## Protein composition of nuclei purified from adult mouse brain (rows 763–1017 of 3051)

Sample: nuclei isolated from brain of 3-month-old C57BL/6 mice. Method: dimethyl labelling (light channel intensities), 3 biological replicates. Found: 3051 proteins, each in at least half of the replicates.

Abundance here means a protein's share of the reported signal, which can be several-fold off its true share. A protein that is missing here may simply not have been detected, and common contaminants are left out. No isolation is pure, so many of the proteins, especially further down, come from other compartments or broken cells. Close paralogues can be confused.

| rank | gene name | description | amount (ppm) | found in |
| --- | --- | --- | --- | --- |
| 763 | Prkra | Interferon-inducible double-stranded RNA-dependent protein kinase activator A | 130 | 3/3 |
| 764 | Rbm15 | RNA-binding protein 15 | 130 | 3/3 |
| 765 | Pdcd6 | Programmed cell death protein 6 | 130 | 3/3 |
| 766 | Zc3h11a | Zinc finger CCCH domain-containing protein 11A | 130 | 3/3 |
| 767 | Polr2l | DNA-directed RNA polymerases I, II, and III subunit RPABC5 | 130 | 3/3 |
| 768 | Pdia4 | Protein disulfide-isomerase A4 | 130 | 3/3 |
| 769 | Tnpo2 | Transportin-2 | 130 | 3/3 |
| 770 | H1-4 | Histone H1.4 | 130 | 3/3 |
| 771 | Lsm5 | U6 snRNA-associated Sm-like protein LSm5 | 130 | 3/3 |
| 772 | Copz1 | Coatomer subunit zeta-1 | 130 | 3/3 |
| 773 | Dbi | Acyl-CoA-binding protein | 130 | 3/3 |
| 774 | Hdgfl2 | Hepatoma-derived growth factor-related protein 2 | 130 | 3/3 |
| 775 | Ddx41 | Probable ATP-dependent RNA helicase DDX41 | 130 | 3/3 |
| 776 | Dusp3 | Dual specificity protein phosphatase 3 | 130 | 3/3 |
| 777 | Ncbp3 | Nuclear cap-binding protein subunit 3 | 120 | 3/3 |
| 778 | Thoc5 | THO complex subunit 5 homolog | 120 | 3/3 |
| 779 | Znf148 | Zinc finger protein 148 | 120 | 3/3 |
| 780 | Ndufa4 | Cytochrome c oxidase subunit NDUFA4 | 120 | 3/3 |
| 781 | Anp32e | Acidic leucine-rich nuclear phosphoprotein 32 family member E | 120 | 3/3 |
| 782 | Cct6a | T-complex protein 1 subunit zeta | 120 | 3/3 |
| 783 | Uggt1 | UDP-glucose:glycoprotein glucosyltransferase 1 | 120 | 3/3 |
| 784 | Hspa2 | Heat shock-related 70 kDa protein 2 | 120 | 3/3 |
| 785 | Rab1a | Ras-related protein Rab-1A | 120 | 3/3 |
| 786 | Polr2h | DNA-directed RNA polymerases I, II, and III subunit RPABC3 | 120 | 3/3 |
| 787 | Creb1 | Cyclic AMP-responsive element-binding protein 1 | 120 | 3/3 |
| 788 | Srsf12 | Serine and arginine-rich splicing factor 12 | 120 | 3/3 |
| 789 | Cyb5a | Cytochrome b5 | 120 | 3/3 |
| 790 | Prdx3 | Thioredoxin-dependent peroxide reductase, mitochondrial | 120 | 3/3 |
| 791 | Pfkm | ATP-dependent 6-phosphofructokinase, muscle type | 120 | 3/3 |
| 792 | H1-5 | Histone H1.5 | 120 | 3/3 |
| 793 | Ldha | L-lactate dehydrogenase A chain | 120 | 3/3 |
| 794 | Rsrc2 | Arginine/serine-rich coiled-coil protein 2 | 120 | 3/3 |
| 795 | Ctsd | Cathepsin D | 120 | 3/3 |
| 796 | Aaas | Aladin | 120 | 2/3 |
| 797 | Gpatch8 | G patch domain-containing protein 8 | 120 | 3/3 |
| 798 | Srsf9 | Serine/arginine-rich splicing factor 9 | 120 | 3/3 |
| 799 | Rpn2 | Dolichyl-diphosphooligosaccharide--protein glycosyltransferase subunit 2 | 120 | 3/3 |
| 800 | Cisd1 | CDGSH iron-sulfur domain-containing protein 1 | 120 | 3/3 |
| 801 | Smarca2 | SWI/SNF-related matrix-associated actin-dependent regulator of chromatin subfamily A member 2 | 120 | 3/3 |
| 802 | Prkcsh | Glucosidase 2 subunit beta | 120 | 3/3 |
| 803 | Ubap2l | Ubiquitin-associated protein 2-like | 120 | 3/3 |
| 804 | Mapt | Microtubule-associated protein tau | 120 | 2/3 |
| 805 | Ndufs2 | NADH dehydrogenase [ubiquinone] iron-sulfur protein 2, mitochondrial | 110 | 3/3 |
| 806 | Ndufab1 | Acyl carrier protein, mitochondrial | 110 | 3/3 |
| 807 | Crmp1 | Dihydropyrimidinase-related protein 1 | 110 | 3/3 |
| 808 | Eif2s1 | Eukaryotic translation initiation factor 2 subunit 1 | 110 | 3/3 |
| 809 | Pc | Pyruvate carboxylase, mitochondrial | 110 | 3/3 |
| 810 | Kpna1 | Importin subunit alpha-5 | 110 | 3/3 |
| 811 | Napa | Alpha-soluble NSF attachment protein | 110 | 3/3 |
| 812 | Nosip | Nitric oxide synthase-interacting protein | 110 | 3/3 |
| 813 | Pnma8b | PNMA family member 8B | 110 | 3/3 |
| 814 | Fam120c | Constitutive coactivator of PPAR-gamma-like protein 2 | 110 | 3/3 |
| 815 | Erp44 | Endoplasmic reticulum resident protein 44 | 110 | 3/3 |
| 816 | Crnkl1 | Crooked neck-like protein 1 | 110 | 3/3 |
| 817 | Mapre2 | Microtubule-associated protein RP/EB family member 2 | 110 | 3/3 |
| 818 | Vapb | Vesicle-associated membrane protein-associated protein B | 110 | 3/3 |
| 819 | Mapk1 | Mitogen-activated protein kinase 1 | 110 | 3/3 |
| 820 | Thy1 | Thy-1 membrane glycoprotein | 110 | 3/3 |
| 821 | Iws1 | Protein IWS1 homolog | 110 | 3/3 |
| 822 | Sec13 | Protein SEC13 homolog | 110 | 3/3 |
| 823 | Zcchc8 | Zinc finger CCHC domain-containing protein 8 | 110 | 3/3 |
| 824 | Nfix | Nuclear factor 1 | 110 | 3/3 |
| 825 | Usp11 | Ubiquitin carboxyl-terminal hydrolase 11 | 110 | 3/3 |
| 826 | Eif2s3x | Eukaryotic translation initiation factor 2 subunit 3, X-linked | 110 | 3/3 |
| 827 | Ncor2 | Nuclear receptor corepressor 2 | 110 | 3/3 |
| 828 | Plec | Plectin | 110 | 3/3 |
| 829 | Pabpc4 | Polyadenylate-binding protein | 110 | 3/3 |
| 830 | Slc12a5 | Solute carrier family 12 member 5 | 110 | 3/3 |
| 831 | Virma | Protein virilizer homolog | 110 | 3/3 |
| 832 | Pmpca | Mitochondrial-processing peptidase subunit alpha | 110 | 3/3 |
| 833 | Eprs1 | Bifunctional glutamate/proline--tRNA ligase | 110 | 3/3 |
| 834 | Snx3 | Sorting nexin-3 | 110 | 3/3 |
| 835 | Snap91 | Clathrin coat assembly protein AP180 | 100 | 3/3 |
| 836 | Eif3g | Eukaryotic translation initiation factor 3 subunit G | 100 | 3/3 |
| 837 | Ptges3 | Prostaglandin E synthase 3 | 100 | 3/3 |
| 838 | Prps1 | Ribose-phosphate pyrophosphokinase 1 | 100 | 3/3 |
| 839 | Pqbp1 | Polyglutamine-binding protein 1 | 100 | 3/3 |
| 840 | Cct8 | T-complex protein 1 subunit theta | 100 | 3/3 |
| 841 | Thoc3 | THO complex subunit 3 | 100 | 3/3 |
| 842 | Pfkp | ATP-dependent 6-phosphofructokinase, platelet type | 100 | 3/3 |
| 843 | Brd9 | Bromodomain-containing protein 9 | 100 | 3/3 |
| 844 | Rbbp5 | Retinoblastoma-binding protein 5 | 100 | 3/3 |
| 845 | Rcn2 | Reticulocalbin-2 | 100 | 3/3 |
| 846 | Uba1 | Ubiquitin-like modifier-activating enzyme 1 | 100 | 3/3 |
| 847 | Srcap | Snf2-related CREBBP activator protein | 100 | 3/3 |
| 848 | Rab3a | Ras-related protein Rab-3A | 100 | 3/3 |
| 849 | Mapre3 | Microtubule-associated protein RP/EB family member 3 | 100 | 3/3 |
| 850 | Auh | Methylglutaconyl-CoA hydratase, mitochondrial | 100 | 3/3 |
| 851 | Sdhb | Succinate dehydrogenase [ubiquinone] iron-sulfur subunit, mitochondrial | 100 | 3/3 |
| 852 | Hsd17b4 | Peroxisomal multifunctional enzyme type 2 | 100 | 3/3 |
| 853 | Erp29 | Endoplasmic reticulum resident protein 29 | 100 | 3/3 |
| 854 | Ddx6 | Probable ATP-dependent RNA helicase DDX6 | 100 | 3/3 |
| 855 | Moap1 | Modulator of apoptosis 1 | 99 | 2/3 |
| 856 | Vps33a | Vacuolar protein sorting-associated protein 33A | 99 | 3/3 |
| 857 | Ring1 | E3 ubiquitin-protein ligase RING1 | 99 | 3/3 |
| 858 | Epm2aip1 | EPM2A-interacting protein 1 | 99 | 3/3 |
| 859 | Atp5mg | ATP synthase F(0) complex subunit g, mitochondrial | 99 | 3/3 |
| 860 | Ctsb | Cathepsin B | 98 | 3/3 |
| 861 | Scp2 | Sterol carrier protein 2 | 98 | 3/3 |
| 862 | Cox6c | Cytochrome c oxidase subunit 6C | 97 | 3/3 |
| 863 | Zfr2 | Zinc finger RNA binding protein 2 | 97 | 2/3 |
| 864 | Pvalb | Parvalbumin alpha | 97 | 3/3 |
| 865 | Ndufs3 | NADH dehydrogenase [ubiquinone] iron-sulfur protein 3, mitochondrial | 97 | 3/3 |
| 866 | Syt1 | Synaptotagmin-1 | 96 | 3/3 |
| 867 | Rbm33 | RNA-binding protein 33 | 96 | 3/3 |
| 868 | Rbm12b1 | RNA-binding protein 12B-A | 96 | 3/3 |
| 869 | Rbbp6 | E3 ubiquitin-protein ligase RBBP6 | 96 | 3/3 |
| 870 | Rps27l | Small ribosomal subunit protein eS27-like | 96 | 3/3 |
| 871 | Ndufv1 | NADH dehydrogenase [ubiquinone] flavoprotein 1, mitochondrial | 96 | 3/3 |
| 872 | Ndrg3 | Protein NDRG3 | 95 | 3/3 |
| 873 | Cdc16 | Cell division cycle protein 16 homolog | 95 | 3/3 |
| 874 | Atp6v1e1 | V-type proton ATPase subunit E 1 | 95 | 3/3 |
| 875 | Alg2 | Alpha-1,3/1,6-mannosyltransferase ALG2 | 95 | 3/3 |
| 876 | Csde1 | Cold shock domain-containing protein E1 | 93 | 3/3 |
| 877 | Sec22b | Vesicle-trafficking protein SEC22b | 93 | 3/3 |
| 878 | Map1a | Microtubule-associated protein 1A | 93 | 3/3 |
| 879 | Zmat4 | Zinc finger matrin-type protein 4 | 93 | 3/3 |
| 880 | Sod1 | Superoxide dismutase [Cu-Zn] | 93 | 3/3 |
| 881 | Eif4b | Eukaryotic translation initiation factor 4B | 93 | 2/3 |
| 882 | Bop1 | Ribosome biogenesis protein BOP1 | 92 | 3/3 |
| 883 | Hsph1 | Heat shock protein 105 kDa | 91 | 3/3 |
| 884 | Etfa | Electron transfer flavoprotein subunit alpha, mitochondrial | 91 | 3/3 |
| 885 | Tnpo3 | Transportin-3 | 91 | 3/3 |
| 886 | Kars1 | Lysine--tRNA ligase | 91 | 3/3 |
| 887 | Rbm45 | RNA-binding protein 45 | 91 | 3/3 |
| 888 | Ints4 | Integrator complex subunit 4 | 90 | 3/3 |
| 889 | Cnot1 | CCR4-NOT transcription complex subunit 1 | 90 | 3/3 |
| 890 | Fam98b | Protein FAM98B | 89 | 3/3 |
| 891 | Septin7 | Septin-7 | 89 | 3/3 |
| 892 | Spin1 | Spindlin-1 | 89 | 3/3 |
| 893 | Ncald | Neurocalcin-delta | 88 | 3/3 |
| 894 | Prpf38b | Pre-mRNA-splicing factor 38B | 88 | 3/3 |
| 895 | Prdx1 | Peroxiredoxin-1 | 88 | 3/3 |
| 896 | Ahcy | Adenosylhomocysteinase | 88 | 2/3 |
| 897 | Rab6b | Ras-related protein Rab-6B | 88 | 3/3 |
| 898 | Taldo1 | Transaldolase | 87 | 2/3 |
| 899 | Sap30bp | SAP30-binding protein | 87 | 3/3 |
| 900 | Cdk2ap1 | Cyclin-dependent kinase 2-associated protein 1 | 86 | 3/3 |
| 901 | Erlec1 | Endoplasmic reticulum lectin 1 | 86 | 3/3 |
| 902 | Park7 | Parkinson disease protein 7 homolog | 86 | 3/3 |
| 903 | Lrpprc | Leucine-rich PPR motif-containing protein, mitochondrial | 86 | 3/3 |
| 904 | Ago1 | Protein argonaute-1 | 86 | 2/3 |
| 905 | Prxl2a | Peroxiredoxin-like 2A | 86 | 3/3 |
| 906 | Prdx2 | Peroxiredoxin-2 | 85 | 3/3 |
| 907 | Ank1 | Ankyrin-1 | 85 | 3/3 |
| 908 | Tbl1x | F-box-like/WD repeat-containing protein TBL1X | 85 | 3/3 |
| 909 | Add1 | Alpha-adducin | 85 | 3/3 |
| 910 | Pelp1 | Proline-, glutamic acid- and leucine-rich protein 1 | 84 | 3/3 |
| 911 | Gcn1 | Stalled ribosome sensor GCN1 | 84 | 3/3 |
| 912 | Tecr | Very-long-chain enoyl-CoA reductase | 84 | 3/3 |
| 913 | Dkc1 | H/ACA ribonucleoprotein complex subunit DKC1 | 84 | 3/3 |
| 914 | Larp7 | La-related protein 7 | 84 | 3/3 |
| 915 | Ints9 | Integrator complex subunit 9 | 84 | 3/3 |
| 916 | Slc25a22 | Mitochondrial glutamate carrier 1 | 84 | 3/3 |
| 917 | Ociad1 | OCIA domain-containing protein 1 | 84 | 3/3 |
| 918 | Yeats4 | YEATS domain-containing protein 4 | 84 | 3/3 |
| 919 | Acaa1a | 3-ketoacyl-CoA thiolase A, peroxisomal | 84 | 3/3 |
| 920 | Ddx50 | ATP-dependent RNA helicase DDX50 | 83 | 3/3 |
| 921 | Sptbn2 | Spectrin beta chain | 83 | 3/3 |
| 922 | Pcnp | PEST proteolytic signal-containing nuclear protein | 83 | 2/3 |
| 923 | Mad2l1 | Mitotic spindle assembly checkpoint protein MAD2A | 83 | 3/3 |
| 924 | Mdn1 | Midasin | 82 | 3/3 |
| 925 | Rcc1 | Regulator of chromosome condensation | 82 | 3/3 |
| 926 | Rab28 | Ras-related protein Rab-28 | 82 | 2/3 |
| 927 | Ubqln1 | Ubiquilin-1 | 82 | 3/3 |
| 928 | Coil | Coilin | 82 | 2/3 |
| 929 | Phb1 | Prohibitin 1 | 82 | 3/3 |
| 930 | Hspa12a | Heat shock 70 kDa protein 12A | 82 | 3/3 |
| 931 | Lrrc59 | Leucine-rich repeat-containing protein 59 | 81 | 3/3 |
| 932 | Rtn3 | Reticulon-3 | 81 | 3/3 |
| 933 | Septin11 | Septin-11 | 81 | 3/3 |
| 934 | Cwc22 | Pre-mRNA-splicing factor CWC22 homolog | 81 | 3/3 |
| 935 | Pphln1 | Periphilin-1 | 81 | 3/3 |
| 936 | Cct2 | T-complex protein 1 subunit beta | 80 | 3/3 |
| 937 | Bdh1 | D-beta-hydroxybutyrate dehydrogenase, mitochondrial | 80 | 3/3 |
| 938 | Ddx19b | RNA helicase | 80 | 3/3 |
| 939 | Xpo7 | Exportin-7 | 79 | 3/3 |
| 940 | Hadha | Trifunctional enzyme subunit alpha, mitochondrial | 79 | 3/3 |
| 941 | Sugp1 | SURP and G-patch domain-containing protein 1 | 79 | 3/3 |
| 942 | Idh3g | Isocitrate dehydrogenase [NAD] subunit gamma 1, mitochondrial | 79 | 3/3 |
| 943 | Abhd12 | Lysophosphatidylserine lipase ABHD12 | 79 | 3/3 |
| 944 | Ubqln4 | Ubiquilin-4 | 79 | 3/3 |
| 945 | Setd2 | Histone-lysine N-methyltransferase SETD2 | 79 | 2/3 |
| 946 | Srpk2 | SRSF protein kinase 2 | 79 | 3/3 |
| 947 | Xrn2 | 5'-3' exoribonuclease 2 | 79 | 3/3 |
| 948 | Tubb6 | Tubulin beta-6 chain | 79 | 3/3 |
| 949 | Prc1 | Protein regulator of cytokinesis 1 | 78 | 2/3 |
| 950 | Trir | Telomerase RNA component interacting RNase | 78 | 3/3 |
| 951 | Pcyt1a | Choline-phosphate cytidylyltransferase A | 78 | 3/3 |
| 952 | Zcchc18 | Zinc finger CCHC domain-containing protein 18 | 78 | 2/3 |
| 953 | Tcp1 | T-complex protein 1 subunit alpha | 78 | 3/3 |
| 954 | Fgf12 | Fibroblast growth factor 12 | 78 | 3/3 |
| 955 | Clasp2 | CLIP-associating protein 2 | 78 | 3/3 |
| 956 | Rps29 | Small ribosomal subunit protein uS14 | 78 | 3/3 |
| 957 | Cd2bp2 | CD2 antigen cytoplasmic tail-binding protein 2 | 78 | 3/3 |
| 958 | Rtn4 | Reticulon-4 | 78 | 3/3 |
| 959 | Stag1 | Cohesin subunit SA-1 | 78 | 3/3 |
| 960 | Ak4 | Adenylate kinase 4, mitochondrial | 77 | 3/3 |
| 961 | Ncam1 | Neural cell adhesion molecule 1 | 77 | 3/3 |
| 962 | Cds2 | Phosphatidate cytidylyltransferase 2 | 77 | 3/3 |
| 963 | Edc4 | Enhancer of mRNA-decapping protein 4 | 77 | 3/3 |
| 964 | Ints14 | Integrator complex subunit 14 | 77 | 3/3 |
| 965 | Ncoa2 | Nuclear receptor coactivator 2 | 77 | 3/3 |
| 966 | Vdac3 | Non-selective voltage-gated ion channel VDAC3 | 76 | 3/3 |
| 967 | Psd3 | PH and SEC7 domain-containing protein 3 | 76 | 3/3 |
| 968 | Pnisr | Arginine/serine-rich protein PNISR | 76 | 3/3 |
| 969 | Eif4e | Eukaryotic translation initiation factor 4E | 75 | 3/3 |
| 970 | Mycbp | c-Myc-binding protein | 75 | 3/3 |
| 971 | Nvl | Nuclear valosin-containing protein-like | 75 | 3/3 |
| 972 | Bud31 | Protein BUD31 homolog | 75 | 3/3 |
| 973 | Cstf2t | Cleavage stimulation factor subunit 2 tau variant | 75 | 3/3 |
| 974 | Stx1b | Syntaxin-1B | 75 | 3/3 |
| 975 | Bcl11a | BCL11 transcription factor A | 75 | 3/3 |
| 976 | Ash1l | Histone-lysine N-methyltransferase ASH1L | 74 | 3/3 |
| 977 | Phc3 | Polyhomeotic-like protein 3 | 74 | 3/3 |
| 978 | Ca2 | Carbonic anhydrase 2 | 74 | 3/3 |
| 979 | Pdhx | Pyruvate dehydrogenase protein X component, mitochondrial | 74 | 3/3 |
| 980 | Rrbp1 | Ribosome-binding protein 1 | 74 | 3/3 |
| 981 | Pcmt1 | Protein-L-isoaspartate(D-aspartate) O-methyltransferase | 74 | 3/3 |
| 982 | Nap1l1 | Nucleosome assembly protein 1-like 1 | 74 | 3/3 |
| 983 | Ppp1r10 | Serine/threonine-protein phosphatase 1 regulatory subunit 10 | 74 | 3/3 |
| 984 | Eif5a/Eif5a2 | Eukaryotic translation initiation factor 5A-1 | 74 | 3/3 |
| 985 | Capza2 | F-actin-capping protein subunit alpha-2 | 73 | 3/3 |
| 986 | RtcA | RNA 3'-terminal phosphate cyclase | 73 | 3/3 |
| 987 | Prcc | Papillary Renal Cell carcinoma (Translocation-associated) | 73 | 3/3 |
| 988 | Fubp1 | Far upstream element-binding protein 1 | 73 | 3/3 |
| 989 | Smarcc1 | SWI/SNF complex subunit SMARCC1 | 73 | 3/3 |
| 990 | Dcaf7 | DDB1- and CUL4-associated factor 7 | 73 | 3/3 |
| 991 | Habp4 | Intracellular hyaluronan-binding protein 4 | 72 | 3/3 |
| 992 | Opa1 | Dynamin-like GTPase OPA1, mitochondrial | 72 | 3/3 |
| 993 | Echs1 | Enoyl-CoA hydratase, mitochondrial | 72 | 3/3 |
| 994 | Pebp1 | Phosphatidylethanolamine-binding protein 1 | 72 | 3/3 |
| 995 | Hspa1a/Hspa1b | Heat shock 70 kDa protein 1A | 72 | 3/3 |
| 996 | Atad2b | ATPase family, AAA domain containing 2B | 72 | 2/3 |
| 997 | Myh10 | Myosin-10 | 72 | 3/3 |
| 998 | Cyc1 | Cytochrome c1, heme protein, mitochondrial | 72 | 3/3 |
| 999 | Cct3 | T-complex protein 1 subunit gamma | 72 | 3/3 |
| 1000 | Tkt | Transketolase | 71 | 3/3 |
| 1001 | Cars1 | Cysteine--tRNA ligase, cytoplasmic | 71 | 2/3 |
| 1002 | Pcgf2 | Polycomb group RING finger protein 2 | 71 | 3/3 |
| 1003 | Ckap4 | Cytoskeleton-associated protein 4 | 71 | 3/3 |
| 1004 | Pds5a | Sister chromatid cohesion protein PDS5 homolog A | 71 | 3/3 |
| 1005 | Ssu72 | RNA polymerase II subunit A C-terminal domain phosphatase SSU72 | 71 | 3/3 |
| 1006 | Luc7l | Putative RNA-binding protein Luc7-like 1 | 70 | 3/3 |
| 1007 | Cct4 | T-complex protein 1 subunit delta | 70 | 3/3 |
| 1008 | Hpcal4 | Hippocalcin-like protein 4 | 70 | 3/3 |
| 1009 | Cmtr1 | Cap-specific mRNA (nucleoside-2'-O-)-methyltransferase 1 | 70 | 3/3 |
| 1010 | Reep5 | Receptor expression-enhancing protein | 70 | 2/3 |
| 1011 | Wdr3 | WD repeat-containing protein 3 | 70 | 2/3 |
| 1012 | Brd8 | Bromodomain-containing protein 8 | 69 | 3/3 |
| 1013 | Zc3hc1 | Zinc finger C3HC-type protein 1 | 69 | 3/3 |
| 1014 | Calb2 | Calretinin | 69 | 3/3 |
| 1015 | Sap130 | Histone deacetylase complex subunit SAP130 | 68 | 3/3 |
| 1016 | Tox4 | TOX high mobility group box family member 4 | 68 | 3/3 |
| 1017 | Nipsnap2 | Protein NipSnap homolog 2 | 68 | 3/3 |